# Rhodotorula toruloides RHTO_03636 – Stress response protein NST1

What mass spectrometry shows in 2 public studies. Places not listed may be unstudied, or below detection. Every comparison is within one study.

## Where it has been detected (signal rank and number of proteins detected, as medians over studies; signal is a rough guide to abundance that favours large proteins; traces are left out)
- cultured cells — #1600 of 2600 (2 studies, 1300 to 1900)

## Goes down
- Rhodotorula toruloides cells grown on xylose in batch bioreactors | 120 h stationary phase vs 48 h exponential phase | 1.6× (n=3)
- Rhodotorula toruloides cells grown on xylose in batch bioreactors | 168 h late stationary phase vs 48 h exponential phase | 1.6× (n=3)